== Babesia divergens infection and polar metabolites in cultured human erythrocytes (targeted LC-MS, negative mode) ==

Babesia divergens is an apicomplexan parasite that multiplies inside red blood cells and causes human babesiosis. Human erythrocytes were cultured with the parasite to about 40% parasitemia, and uninfected erythrocytes were cultured alongside in identical medium. Cell pellets from both were extracted with cold methanol and compared by targeted LC-MS/MS. Mature human red cells cannot make nucleotides from scratch, so nucleotide precursors are a useful readout of parasite activity.

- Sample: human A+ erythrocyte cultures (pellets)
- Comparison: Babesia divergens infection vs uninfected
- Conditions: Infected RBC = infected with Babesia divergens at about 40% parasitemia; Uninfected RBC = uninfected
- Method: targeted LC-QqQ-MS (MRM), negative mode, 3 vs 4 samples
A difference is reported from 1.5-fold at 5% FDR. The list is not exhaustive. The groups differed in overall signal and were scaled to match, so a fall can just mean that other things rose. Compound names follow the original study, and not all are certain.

Of 56 compounds tested, 22 were higher and 14 lower in “Infected RBC” than in “Uninfected RBC”.

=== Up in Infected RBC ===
Metabolite,Fold,Same direction in
Cytidine,130-fold,3/3
4-Hydroxyphenylpyruvic acid,110-fold,3/3
Guanine,30-fold,3/3
Nicotinic acid mononucleotide,27-fold,3/3
Phenylpyruvic acid,24-fold,3/3
2'-Deoxyuridine,20-fold,3/3
Xanthine,19-fold,3/3
Pyridoxal 5'-phosphate,17-fold,3/3
Orotic acid,8.8-fold,3/3
Hydroxyglutaric acid or Citramalic acid,8-fold,3/3
Cyclic AMP,7.5-fold,3/3
Uridine,7.4-fold,3/3
Xanthosine,3.4-fold,3/3
Riboflavin,2.7-fold,3/3
o-Hydroxyhippuric acid,2.2-fold,3/3
2'-Deoxycytidine 5'-monophosphate,2-fold,3/3
Taurocholic acid,2-fold,3/3

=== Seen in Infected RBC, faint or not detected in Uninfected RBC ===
Molecule,Replicates detected
Oxaloacetic acid,3/3
Thymidine,3/3
2'-Deoxyadenosine 5'-monophosphate,3/3
gamma-Glutamylcysteine,3/3
Trehalose,3/3

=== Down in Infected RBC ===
Name,Fold,Same direction in
Dihydroorotic acid,49-fold,3/3
myo-Inositol,39-fold,3/3
Mannose or Sorbose,21-fold,3/3
Ribitol or Arabitol or Xylitol,6.9-fold,3/3
Pentose,5.8-fold,3/3
Cellobiose or Maltose,5.6-fold,3/3
N-Acetylglucosamine 1-phosphate or N-Acetylglucosamine 6-phosphate,5.3-fold,3/3
Glutathione disulfide,4-fold,3/3
Kynurenine,3.1-fold,3/3
N-Acetylglucosamine or N-Acetylgalactosamine,2.7-fold,3/3
6-Phosphogluconic acid,2.5-fold,3/3
3-Hydroxybenzoic acid,2.5-fold,3/3
Taurine,2.3-fold,3/3

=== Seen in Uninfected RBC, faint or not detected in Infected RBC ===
Metabolite,Replicates detected
Mannose 1-phosphate or Glucose 1-phosphate,4/4

Many pyrimidine and purine nucleosides and bases are higher in infected pellets, such as cytidine, uridine, deoxyuridine, guanine and xanthine. Orotic acid rises while dihydroorotic acid falls, which fits parasite dihydroorotate dehydrogenase converting one into the other during de novo pyrimidine synthesis. The infected pellets mix infected and uninfected cells, so these changes combine parasite metabolites with altered host-cell metabolism.